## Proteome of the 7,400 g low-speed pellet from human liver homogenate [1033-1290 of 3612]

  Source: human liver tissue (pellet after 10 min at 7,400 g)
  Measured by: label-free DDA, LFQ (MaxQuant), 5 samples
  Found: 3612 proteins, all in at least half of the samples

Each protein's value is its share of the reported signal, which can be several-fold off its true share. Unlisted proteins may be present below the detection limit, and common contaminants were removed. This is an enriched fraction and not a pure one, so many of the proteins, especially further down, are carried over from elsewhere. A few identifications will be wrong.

| Gene name | Description | Amount (ppm) | Found in | Known location |
| --- | --- | --- | --- | --- |
| TIMM44 | Mitochondrial import inner membrane translocase subunit TIM44 | 110 | 5/5 | mitochondrion |
| SRP14 | Signal recognition particle 14 kDa protein | 110 | 5/5 | cytoplasm |
| SEC24C | Protein transport protein Sec24C | 110 | 5/5 | cytoplasmic vesicle and copii-coated vesicle membrane |
| GLS2 | Glutaminase liver isoform, mitochondrial | 110 | 5/5 | mitochondrion |
| FSCN1 | Fascin | 110 | 5/5 | cytoplasm and cytosol |
| EHD3 | EH domain-containing protein 3 | 110 | 5/5 | recycling endosome membrane and cell membrane |
| TMEM109 | Voltage-gated monoatomic cation channel TMEM109 | 110 | 5/5 | nucleus and endoplasmic reticulum |
| KRT7 | Keratin, type II cytoskeletal 7 | 110 | 5/5 | cytoplasm |
| MGST3 | Glutathione S-transferase 3, mitochondrial | 110 | 5/5 | mitochondrion |
| ANXA7 | Annexin A7 | 110 | 5/5 |  |
| GNPNAT1 | Glucosamine 6-phosphate N-acetyltransferase | 110 | 5/5 | Golgi and endosome membrane |
| SYNJ2BP | Synaptojanin-2-binding protein | 110 | 5/5 | mitochondrion |
| ECHDC1 | Ethylmalonyl-CoA decarboxylase | 110 | 5/5 | cytoplasm and cytosol |
| VARS1 | Valine--tRNA ligase | 110 | 5/5 |  |
| RPS27L | Ribosomal protein eS27-like | 110 | 5/5 |  |
| RMDN2 | Regulator of microtubule dynamics protein 2 | 110 | 5/5 | membrane and cytoplasm |
| COL12A1 | Collagen alpha-1(XII) chain | 110 | 5/5 | secreted and extracellular space |
| ADHFE1 | Hydroxyacid-oxoacid transhydrogenase, mitochondrial | 110 | 5/5 | mitochondrion |
| NUP210 | Nuclear pore membrane glycoprotein 210 | 110 | 5/5 | nucleus and nuclear pore complex |
| SMC3 | Structural maintenance of chromosomes protein 3 | 110 | 5/5 | nucleus and chromosome |
| KNG1 | Kininogen-1 | 110 | 5/5 | secreted and extracellular space |
| TTPA | Alpha-tocopherol transfer protein | 110 | 5/5 | cytoplasm |
| H1-5 | Histone H1.5 | 110 | 5/5 | nucleus and chromosome |
| UBXN4 | UBX domain-containing protein 4 | 110 | 5/5 | endoplasmic reticulum and nucleus |
| ARPC5 | Actin-related protein 2/3 complex subunit 5 | 110 | 5/5 | cytoplasm and cytoskeleton |
| PDHB | Pyruvate dehydrogenase E1 component subunit beta, mitochondrial | 110 | 5/5 | mitochondrion |
| SERPINH1 | Serpin H1 | 110 | 5/5 | endoplasmic reticulum |
| PRTN3 | Proteinase 3 | 110 | 5/5 |  |
| RAC1/RAC3 | Ras-related C3 botulinum toxin substrate 1 | 100 | 5/5 | cell membrane and melanosome |
| SLCO2B1 | Solute carrier organic anion transporter family member 2B1 | 100 | 5/5 | cell membrane and basal cell membrane |
| PPP2R1A | Serine/threonine-protein phosphatase 2A 65 kDa regulatory subunit A alpha isoform | 100 | 5/5 | cytoplasm and nucleus |
| EXOC3L4 | Exocyst complex component 3-like protein 4 | 100 | 5/5 |  |
| MIA2 | Melanoma inhibitory activity protein 2 | 100 | 5/5 | endoplasmic reticulum |
| COPE | Coatomer subunit epsilon | 100 | 5/5 | cytoplasm and Golgi |
| NDUFA7 | NADH dehydrogenase [ubiquinone] 1 alpha subcomplex subunit 7 | 100 | 5/5 | mitochondrion |
| ESD | S-formylglutathione hydrolase | 100 | 5/5 | cytoplasm and cytoplasmic vesicle |
| GSN | Gelsolin | 100 | 5/5 | cytoplasm and cytoskeleton |
| LPCAT3 | Lysophospholipid acyltransferase 5 | 100 | 5/5 | endoplasmic reticulum |
| TMED9 | Transmembrane emp24 domain-containing protein 9 | 100 | 5/5 | endoplasmic reticulum and Golgi |
| IGHM | Immunoglobulin heavy constant mu | 100 | 5/5 | secreted and cell membrane |
| FLOT1 | Flotillin-1 | 100 | 5/5 | cell membrane and endosome |
| CD81 | CD81 antigen | 100 | 5/5 | cell membrane and basolateral cell membrane |
| CLPTM1 | Putative lipid scramblase CLPTM1 | 100 | 5/5 | membrane |
| GCSH | Glycine cleavage system H protein, mitochondrial | 100 | 5/5 | mitochondrion |
| AP1G1 | AP-1 complex subunit gamma-1 | 100 | 5/5 | Golgi and cytoplasmic vesicle |
| NID2 | Nidogen-2 | 100 | 5/5 | secreted and extracellular space |
| APOD | Apolipoprotein D | 100 | 5/5 | secreted |
| DNAJA2 | DnaJ homolog subfamily A member 2 | 100 | 5/5 | membrane |
| VIL1 | Villin-1 | 100 | 5/5 | cytoplasm and cytoskeleton |
| PNPT1 | Polyribonucleotide nucleotidyltransferase 1, mitochondrial | 100 | 5/5 | cytoplasm and mitochondrion |
| SORBS1 | Sorbin and SH3 domain-containing protein 1 | 100 | 5/5 | cell junction and adherens junction |
| RBP4 | Retinol-binding protein 4 | 100 | 5/5 | secreted |
| AIG1 | Androgen-induced gene 1 protein | 100 | 5/5 | cell membrane |
| TMOD3 | Tropomodulin-3 | 100 | 5/5 | cytoplasm and cytoskeleton |
| EHD2 | EH domain-containing protein 2 | 100 | 5/5 | cell membrane and membrane |
| QPRT | Nicotinate-nucleotide pyrophosphorylase [carboxylating] | 100 | 5/5 |  |
| DIAPH1 | Protein diaphanous homolog 1 | 100 | 5/5 | cell membrane and cell projection |
| RPL38 | Large ribosomal subunit protein eL38 | 100 | 5/5 | cytoplasm |
| SPTA1 | Spectrin alpha chain, erythrocytic 1 | 99 | 5/5 | cytoplasm and cytoskeleton |
| GHITM | Growth hormone-inducible transmembrane protein | 99 | 5/5 | mitochondrion |
| DNAJC11 | DnaJ homolog subfamily C member 11 | 99 | 5/5 | mitochondrion |
| HACL1 | 2-hydroxyacyl-CoA lyase 1 | 99 | 5/5 | peroxisome |
| SRSF2 | Serine/arginine-rich splicing factor 2 | 98 | 5/5 | nucleus and nucleoplasm |
| SFXN2 | Sideroflexin-2 | 98 | 5/5 | mitochondrion |
| LAMC1 | Laminin subunit gamma-1 | 98 | 5/5 | secreted and extracellular space |
| PRKACA | cAMP-dependent protein kinase catalytic subunit alpha | 98 | 5/5 | cytoplasm and cell membrane |
| A1BG | Alpha-1B-glycoprotein | 98 | 5/5 | secreted |
| THNSL1 | Threonine synthase-like 1 | 97 | 5/5 |  |
| PALM2AKAP2 | PALM2-AKAP2 fusion protein | 97 | 5/5 | apical cell membrane |
| NAMPT | Nicotinamide phosphoribosyltransferase | 97 | 5/5 | nucleus and cytoplasm |
| CSTB | Cystatin-B | 97 | 5/5 | cytoplasm and nucleus |
| PSAT1 | Phosphoserine aminotransferase | 97 | 5/5 |  |
| PYGB | Glycogen phosphorylase, brain form | 97 | 5/5 |  |
| CISD2 | CDGSH iron-sulfur domain-containing protein 2 | 97 | 5/5 | endoplasmic reticulum and mitochondrion |
| USO1 | General vesicular transport factor p115 | 96 | 5/5 | cytoplasm and cytosol |
| TMEM256 | Transmembrane protein 256 | 96 | 5/5 | membrane |
| AADAT | Kynurenine/alpha-aminoadipate aminotransferase, mitochondrial | 96 | 5/5 | mitochondrion |
| RBM14 | RNA-binding protein 14 | 96 | 5/5 | nucleus and nucleolus |
| TMEM126A | Transmembrane protein 126A | 96 | 5/5 | mitochondrion |
| TAGLN2 | Transgelin-2 | 96 | 5/5 |  |
| TJP1 | Tight junction protein 1 | 95 | 5/5 | cell membrane and cell junction |
| CBS | Cystathionine beta-synthase | 95 | 5/5 | cytoplasm and nucleus |
| PPP1CA | Serine/threonine-protein phosphatase PP1-alpha catalytic subunit | 95 | 5/5 | cytoplasm and nucleus |
| CMPK1 | UMP-CMP kinase | 95 | 5/5 | nucleus and cytoplasm |
| EDF1 | Endothelial differentiation-related factor 1 | 94 | 5/5 | cytoplasm and nucleus |
| CTH | Cystathionine gamma-lyase | 94 | 5/5 | cytoplasm |
| GLB1 | Beta-galactosidase | 94 | 5/5 | lysosome and cytoplasm |
| TBL2 | Transducin beta-like protein 2 | 94 | 5/5 |  |
| PSMA2 | Proteasome subunit alpha type-2 | 94 | 5/5 | cytoplasm and nucleus |
| NDUFA2 | NADH dehydrogenase [ubiquinone] 1 alpha subcomplex subunit 2 | 94 | 5/5 | mitochondrion |
| TSPO | Translocator protein | 94 | 5/5 | mitochondrion |
| PSMD2 | 26S proteasome non-ATPase regulatory subunit 2 | 94 | 5/5 |  |
| MCEE | Methylmalonyl-CoA epimerase, mitochondrial | 94 | 5/5 | mitochondrion |
| RGN | Regucalcin | 94 | 5/5 | cytoplasm |
| SCARB1 | Scavenger receptor class B member 1 | 94 | 5/5 | cell membrane and membrane |
| SAFB | Scaffold attachment factor B1 | 93 | 5/5 | nucleus |
| HEBP1 | Heme-binding protein 1 | 93 | 5/5 | cytoplasm |
| GFM1 | Elongation factor G, mitochondrial | 93 | 5/5 | mitochondrion |
| RALY | RNA-binding protein Raly | 93 | 5/5 | nucleus |
| PSMA6 | Proteasome subunit alpha type-6 | 93 | 5/5 | cytoplasm and nucleus |
| DKC1 | H/ACA ribonucleoprotein complex subunit DKC1 | 93 | 5/5 | nucleus and nucleolus |
| LHPP | Phospholysine phosphohistidine inorganic pyrophosphate phosphatase | 92 | 5/5 | cytoplasm and nucleus |
| A1CF | APOBEC1 complementation factor | 92 | 5/5 | nucleus and endoplasmic reticulum |
| NDUFB9 | NADH dehydrogenase [ubiquinone] 1 beta subcomplex subunit 9 | 92 | 5/5 | mitochondrion |
| GPAM | Glycerol-3-phosphate acyltransferase 1, mitochondrial | 92 | 5/5 | mitochondrion |
| COL4A2 | Collagen alpha-2(IV) chain | 92 | 5/5 | secreted and extracellular space |
| CPNE3 | Copine-3 | 92 | 5/5 | nucleus and cytoplasm |
| SEC24D | Protein transport protein Sec24D | 92 | 5/5 | cytoplasmic vesicle and copii-coated vesicle membrane |
| NHERF1 | Na(+)/H(+) exchange regulatory cofactor NHE-RF1 | 91 | 5/5 | cytoplasm and apical cell membrane |
| SIRT3 | NAD-dependent protein deacetylase sirtuin-3, mitochondrial | 91 | 5/5 | mitochondrion |
| LGALS3BP | Galectin-3-binding protein | 90 | 5/5 | secreted and extracellular space |
| SPTB | Spectrin beta chain, erythrocytic | 90 | 5/5 | cytoplasm and cytoskeleton |
| SORBS3 | Vinexin | 90 | 5/5 | cell junction and cytoplasm |
| TACO1 | Translational activator of cytochrome c oxidase 1 | 90 | 5/5 | mitochondrion |
| DBNL | Drebrin-like protein | 90 | 5/5 | cytoplasm and cytoskeleton |
| CPOX | Oxygen-dependent coproporphyrinogen-III oxidase, mitochondrial | 90 | 5/5 | mitochondrion |
| CYP2B6 | Cytochrome P450 2B6 | 90 | 5/5 | endoplasmic reticulum and microsome membrane |
| UGT1A3 | UDP-glucuronosyltransferase 1A3 | 90 | 5/5 | endoplasmic reticulum |
| ELAVL1 | ELAV-like protein 1 | 90 | 5/5 | cytoplasm and nucleus |
| SLC22A7 | Solute carrier family 22 member 7 | 90 | 5/5 | basolateral cell membrane and apical cell membrane |
| SPCS2 | Signal peptidase complex subunit 2 | 90 | 5/5 | endoplasmic reticulum |
| ITIH4 | Inter-alpha-trypsin inhibitor heavy chain H4 | 90 | 5/5 | secreted |
| HNRNPF | Heterogeneous nuclear ribonucleoprotein F | 90 | 5/5 | nucleus and nucleoplasm |
| MGLL | Monoglyceride lipase | 90 | 5/5 | cytoplasm and cytosol |
| HDAC6 | Protein deacetylase HDAC6 | 89 | 5/5 | cytoplasm and cytoskeleton |
| COASY | Bifunctional coenzyme A synthase | 89 | 5/5 | cytoplasm and mitochondrion |
| MANF | Mesencephalic astrocyte-derived neurotrophic factor | 89 | 5/5 | secreted and endoplasmic reticulum |
| TAGLN | Transgelin | 89 | 5/5 | cytoplasm |
| AFDN | Afadin | 89 | 5/5 | cell junction and adherens junction |
| GLUL | Glutamine synthetase | 89 | 5/5 | cytoplasm and cytosol |
| HNRNPH1 | Heterogeneous nuclear ribonucleoprotein H | 89 | 5/5 | nucleus and nucleoplasm |
| LUM | Lumican | 89 | 5/5 | secreted and extracellular space |
| MTCH1 | Mitochondrial carrier homolog 1 | 89 | 5/5 | mitochondrion |
| SMC1A | Structural maintenance of chromosomes protein 1A | 88 | 5/5 | nucleus and chromosome |
| U2AF2 | Splicing factor U2AF 65 kDa subunit | 88 | 5/5 | nucleus |
| AZU1 | Azurocidin | 88 | 5/5 | cytoplasmic granule membrane |
| HNRNPAB | Heterogeneous nuclear ribonucleoprotein A/B | 88 | 5/5 | nucleus and cytoplasm |
| ST6GAL1 | Beta-galactoside alpha-2,6-sialyltransferase 1 | 87 | 5/5 | Golgi and secreted |
| L2HGDH | L-2-hydroxyglutarate dehydrogenase, mitochondrial | 87 | 5/5 | mitochondrion |
| ITIH2 | Inter-alpha-trypsin inhibitor heavy chain H2 | 87 | 5/5 | secreted |
| RMDN3 | Regulator of microtubule dynamics protein 3 | 87 | 5/5 | mitochondrion and cytoplasm |
| FLOT2 | Flotillin-2 | 87 | 5/5 | cell membrane and membrane |
| DEK | Protein DEK | 86 | 5/5 | nucleus |
| SLC25A10 | Mitochondrial dicarboxylate carrier | 86 | 5/5 | mitochondrion |
| GRPEL1 | GrpE protein homolog 1, mitochondrial | 86 | 5/5 | mitochondrion |
| ATP5F1D | ATP synthase F(1) complex subunit delta, mitochondrial | 86 | 5/5 | mitochondrion |
| PCBD1 | Pterin-4-alpha-carbinolamine dehydratase | 86 | 5/5 | cytoplasm and nucleus |
| FAHD2A/FAHD2B | Oxaloacetate tautomerase FAHD2A, mitochondrial | 85 | 5/5 | mitochondrion |
| ERO1A | ERO1-like protein alpha | 85 | 5/5 | endoplasmic reticulum and Golgi |
| PDLIM2 | PDZ and LIM domain protein 2 | 85 | 5/5 | cytoplasm and nucleus |
| SNX2 | Sorting nexin-2 | 85 | 5/5 | early endosome membrane and cell projection |
| NDUFA8 | NADH dehydrogenase [ubiquinone] 1 alpha subcomplex subunit 8 | 85 | 5/5 | mitochondrion |
| PSMA4 | Proteasome subunit alpha type-4 | 85 | 5/5 | cytoplasm and nucleus |
| SNRPB/SNRPN | Small nuclear ribonucleoprotein-associated proteins B and B' | 84 | 5/5 | cytoplasm and cytosol |
| COL4A1 | Collagen alpha-1(IV) chain | 84 | 5/5 | secreted and extracellular space |
| MTARC1 | Mitochondrial amidoxime-reducing component 1 | 83 | 5/5 | mitochondrion and membrane |
| CAV1 | Caveolin-1 | 83 | 5/5 | Golgi and cell membrane |
| AGT | Angiotensinogen | 83 | 5/5 | secreted |
| MTX1 | Metaxin-1 | 83 | 5/5 | membrane and mitochondrion |
| STIM1 | Stromal interaction molecule 1 | 83 | 5/5 | cell membrane and endoplasmic reticulum |
| NMT1 | Glycylpeptide N-tetradecanoyltransferase 1 | 83 | 5/5 | cytoplasm and cytosol |
| RTN3 | Reticulon-3 | 83 | 5/5 | endoplasmic reticulum and Golgi |
| ST13/ST13P5 | Hsc70-interacting protein | 83 | 5/5 | cytoplasm |
| SLC25A42 | Mitochondrial coenzyme A transporter SLC25A42 | 82 | 5/5 | mitochondrion |
| TRIM28 | Transcription intermediary factor 1-beta | 82 | 5/5 | nucleus |
| MYBBP1A | Myb-binding protein 1A | 82 | 5/5 | cytoplasm and nucleus |
| PSMB4 | Proteasome subunit beta type-4 | 82 | 5/5 | cytoplasm and nucleus |
| DNAJA1 | DnaJ homolog subfamily A member 1 | 82 | 5/5 | membrane and cytoplasm |
| NDUFA12 | NADH dehydrogenase [ubiquinone] 1 alpha subcomplex subunit 12 | 82 | 5/5 | mitochondrion |
| ARHGDIA | Rho GDP-dissociation inhibitor 1 | 82 | 5/5 | cytoplasm |
| SLC22A1 | Solute carrier family 22 member 1 | 82 | 5/5 | basolateral cell membrane and apical cell membrane |
| NDUFV2 | NADH dehydrogenase [ubiquinone] flavoprotein 2, mitochondrial | 81 | 5/5 | mitochondrion |
| NUMA1 | Nuclear mitotic apparatus protein 1 | 81 | 5/5 | nucleus and nucleoplasm |
| NAGS | N-acetylglutamate synthase, mitochondrial | 81 | 5/5 | mitochondrion |
| NSF | Vesicle-fusing ATPase | 81 | 5/5 | cytoplasm |
| ABCB1 | ATP-dependent translocase ABCB1 | 80 | 5/5 | cell membrane and apical cell membrane |
| MYO1D | Unconventional myosin-Id | 80 | 5/5 | cytoplasm and perikaryon |
| LMF2 | Lipase maturation factor 2 | 80 | 5/5 | endoplasmic reticulum |
| SEC13 | Protein SEC13 homolog | 80 | 5/5 | cytoplasmic vesicle and copii-coated vesicle membrane |
| CLPP | ATP-dependent Clp protease proteolytic subunit, mitochondrial | 80 | 5/5 | mitochondrion |
| DNAJB11 | DnaJ homolog subfamily B member 11 | 80 | 5/5 | endoplasmic reticulum |
| SF3A1 | Splicing factor 3A subunit 1 | 80 | 5/5 | nucleus |
| SLC22A9 | Organic anion transporter 7 | 80 | 5/5 | basolateral cell membrane |
| C5 | Complement C5 | 80 | 5/5 | secreted and target cell membrane |
| MBL2 | Mannose-binding protein C | 79 | 5/5 | secreted |
| YWHAQ | 14-3-3 protein theta | 79 | 5/5 | cytoplasm |
| PSMA5 | Proteasome subunit alpha type-5 | 79 | 5/5 | cytoplasm and nucleus |
| FN3K | Fructosamine-3-kinase | 78 | 5/5 |  |
| ERH | Enhancer of rudimentary homolog | 78 | 5/5 | nucleus |
| CLUH | Clustered mitochondria homolog | 78 | 5/5 |  |
| BTF3 | Transcription factor BTF3 | 78 | 5/5 | cytoplasm and nucleus |
| SEC61G | Protein transport protein Sec61 subunit gamma | 78 | 5/5 | endoplasmic reticulum |
| XPNPEP3 | Xaa-Pro aminopeptidase 3 | 78 | 5/5 | mitochondrion and cytoplasm |
| SLC16A2 | Monocarboxylate transporter 8 | 78 | 5/5 | cell membrane and apical cell membrane |
| APOA2 | Apolipoprotein A-II | 78 | 5/5 | secreted |
| DARS1 | Aspartate--tRNA ligase, cytoplasmic | 78 | 5/5 | cytoplasm and cytosol |
| DPYSL2 | Dihydropyrimidinase-related protein 2 | 77 | 5/5 | cytoplasm and cytosol |
| AGRN | Agrin | 77 | 5/5 | secreted and extracellular space |
| SH3BGRL3 | SH3 domain-binding glutamic acid-rich-like protein 3 | 77 | 5/5 | cytoplasm and cytosol |
| SNRPE | Small nuclear ribonucleoprotein E | 77 | 5/5 | cytoplasm and cytosol |
| SNRPD2 | Small nuclear ribonucleoprotein Sm D2 | 77 | 5/5 | cytoplasm and cytosol |
| SAR1B | Small COPII coat GTPase SAR1B | 77 | 5/5 | endoplasmic reticulum and Golgi |
| NCKAP1 | Nck-associated protein 1 | 77 | 5/5 | cell membrane and cell projection |
| QARS1 | Glutamine--tRNA ligase | 77 | 5/5 | cytoplasm and cytosol |
| MRPS2 | Small ribosomal subunit protein uS2m | 77 | 5/5 | mitochondrion |
| DYSF | Dysferlin | 77 | 5/5 | cell membrane and sarcolemma |
| TOR1AIP1 | Torsin-1A-interacting protein 1 | 76 | 5/5 | nucleus |
| EPB41 | Protein 4.1 | 76 | 5/5 | cytoplasm and cytoskeleton |
| SEPSECS | O-phosphoseryl-tRNA(Sec) selenium transferase | 76 | 5/5 | cytoplasm |
| PDLIM1 | PDZ and LIM domain protein 1 | 76 | 5/5 | cytoplasm and cytoskeleton |
| PAICS | Bifunctional phosphoribosylaminoimidazole carboxylase/phosphoribosylaminoimidazole succinocarboxamide synthetase | 76 | 5/5 |  |
| NDRG1 | Protein NDRG1 | 75 | 5/5 | cytoplasm and cytosol |
| KHSRP | Far upstream element-binding protein 2 | 75 | 5/5 | nucleus and cytoplasm |
| ALYREF | THO complex subunit 4 | 75 | 5/5 | nucleus and cytoplasm |
| NDUFC2/NDUFC2-KCTD14 | NADH dehydrogenase [ubiquinone] 1 subunit C2 | 75 | 5/5 | mitochondrion |
| ENPP1 | Ectonucleotide pyrophosphatase/phosphodiesterase family member 1 | 75 | 5/5 | cell membrane and basolateral cell membrane |
| DARS2 | Aspartate--tRNA ligase, mitochondrial | 75 | 5/5 | mitochondrion |
| PPOX | Protoporphyrinogen oxidase | 75 | 5/5 | mitochondrion |
| MTX2 | Metaxin-2 | 74 | 5/5 | mitochondrion |
| SSR3 | Translocon-associated protein subunit gamma | 74 | 5/5 | endoplasmic reticulum |
| ACOX3 | Peroxisomal acyl-coenzyme A oxidase 3 | 73 | 5/5 | peroxisome |
| TARS2 | Threonine--tRNA ligase, mitochondrial | 73 | 5/5 | mitochondrion |
| EWSR1 | RNA-binding protein EWS | 73 | 5/5 | nucleus and cytoplasm |
| SRSF6 | Serine/arginine-rich splicing factor 6 | 73 | 5/5 | nucleus |
| SELENOO | Protein adenylyltransferase SelO, mitochondrial | 73 | 5/5 | mitochondrion |
| APOOL | MICOS complex subunit MIC27 | 73 | 5/5 | mitochondrion |
| TRA2B | Transformer-2 protein homolog beta | 73 | 5/5 | nucleus |
| SRRT | Serrate RNA effector molecule homolog | 73 | 5/5 | nucleus and nucleoplasm |
| TIMM8A | Mitochondrial import inner membrane translocase subunit Tim8 A | 73 | 5/5 | mitochondrion |
| RNH1 | Ribonuclease inhibitor | 73 | 5/5 | cytoplasm and nucleus |
| TRAM1 | Translocating chain-associated membrane protein 1 | 72 | 5/5 | endoplasmic reticulum |
| AARS1 | Alanine--tRNA ligase, cytoplasmic | 72 | 5/5 | cytoplasm and nucleus |
| GPX1 | Glutathione peroxidase 1 | 72 | 5/5 | cytoplasm and mitochondrion |
| ARHGEF10L | Rho guanine nucleotide exchange factor 10-like protein | 72 | 5/5 | cytoplasm |
| ECPAS | Proteasome adapter and scaffold protein ECM29 | 72 | 5/5 | endoplasmic reticulum and endosome |
| ADSS1 | Adenylosuccinate synthetase isozyme 1 | 72 | 5/5 | cytoplasm |
| HBG1 | Hemoglobin subunit gamma-1 | 72 | 5/5 |  |
| HMGN2/HMGN3 | Non-histone chromosomal protein HMG-17 | 71 | 4/5 | nucleus and cytoplasm |
| IDH3A | Isocitrate dehydrogenase [NAD] subunit alpha, mitochondrial | 71 | 5/5 | mitochondrion |
| OSTC | Oligosaccharyltransferase complex subunit OSTC | 71 | 5/5 | endoplasmic reticulum and membrane |
| SCYL1 | N-terminal kinase-like protein | 71 | 5/5 | cytoplasm and cytoskeleton |
| NDUFS4 | NADH dehydrogenase [ubiquinone] iron-sulfur protein 4, mitochondrial | 71 | 5/5 | mitochondrion |
| MVP | Major vault protein | 71 | 5/5 | cytoplasm and nucleus |
| H3BN98 | 40S ribosomal protein S15a | 71 | 5/5 |  |
| SRP72 | Signal recognition particle subunit SRP72 | 71 | 5/5 | cytoplasm and endoplasmic reticulum |
| PSMB2 | Proteasome subunit beta type-2 | 71 | 5/5 | cytoplasm and nucleus |
| DYNC1I2 | Cytoplasmic dynein 1 intermediate chain 2 | 71 | 5/5 | cytoplasm and cytoskeleton |
| TINAGL1 | Tubulointerstitial nephritis antigen-like | 71 | 5/5 | secreted |
| FMC1/LUC7L2 | Protein FMC1 homolog | 71 | 5/5 | mitochondrion |
| AP3B1 | AP-3 complex subunit beta-1 | 70 | 5/5 | cytoplasmic vesicle and clathrin-coated vesicle membrane |
| PTGES2 | Prostaglandin E synthase 2 | 70 | 5/5 | Golgi and cytoplasm |
| API5 | Apoptosis inhibitor 5 | 70 | 5/5 | nucleus and cytoplasm |
| ATP6V1A | V-type proton ATPase catalytic subunit A | 70 | 5/5 | cytoplasm and cytosol |
| AKR1C3 | Aldo-keto reductase family 1 member C3 | 70 | 5/5 | cytoplasm |
| ERG28 | Ergosterol biosynthetic protein 28 homolog | 70 | 5/5 | endoplasmic reticulum |
| CLPX | ATP-dependent clpX-like chaperone, mitochondrial | 70 | 5/5 | mitochondrion |
| GALE | UDP-glucose 4-epimerase | 70 | 5/5 |  |
| ITIH1 | Inter-alpha-trypsin inhibitor heavy chain H1 | 69 | 5/5 | secreted |